== gyrA, DNA gyrase subunit A in Staphylococcus aureus [Q2FKQ0] ==

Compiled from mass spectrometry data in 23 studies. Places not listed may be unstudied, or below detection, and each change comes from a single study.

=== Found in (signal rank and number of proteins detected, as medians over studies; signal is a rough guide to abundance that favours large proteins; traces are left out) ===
- cultured cells: #260 of 1300 (21 studies, middle half 200 to 300)

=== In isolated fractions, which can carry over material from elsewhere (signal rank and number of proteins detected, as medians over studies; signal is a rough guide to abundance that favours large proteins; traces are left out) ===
- cultured cells, cell surface: #62 of 560 (1 study)
- cultured cells, insoluble fraction: #92 of 600 (1 study)
- cultured cells, culture medium: #420 of 1400 (1 study)

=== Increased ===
- 6 µM L15 (5 h) vs DMSO — Staphylococcus aureus USA300 Lac (JE2) cells — 1.7× (n=4)
- growth on bovine serum vs growth on BHI — Staphylococcus aureus JE2 (MRSA) cultures grown on agar — 1.5× (n=5)
- growth in milk vs growth on BHI — Staphylococcus aureus JE2 (MRSA) cultures grown on agar — 1.6× (n=5)

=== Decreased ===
- 6 h vs 3 h of growth — secreted proteins from Staphylococcus aureus USA300 LAC cultures grown in TSB — 4.4× (n=4)
- 16 h vs 3 h of growth — secreted proteins from Staphylococcus aureus USA300 LAC cultures grown in TSB — 2.2× (n=4)